Title: Os12g0171200 – Os12g0171200 protein, Oryza sativa

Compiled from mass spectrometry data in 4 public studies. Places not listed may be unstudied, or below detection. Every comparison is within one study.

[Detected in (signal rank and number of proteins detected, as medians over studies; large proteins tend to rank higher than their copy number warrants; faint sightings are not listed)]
- leaf: #3400 of 8200 (2 studies, 2400 to 4400)
- shoot (Oryza sativa with Rhizoctonia solani): #2600 of 4300 (1 study)
- shoot: #2800 of 4300 (1 study)
- seed: #3300 of 6000 (1 study)

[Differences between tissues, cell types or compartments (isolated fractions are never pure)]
- seed vs leaf — Oryza sativa — 2.6x higher (n=3)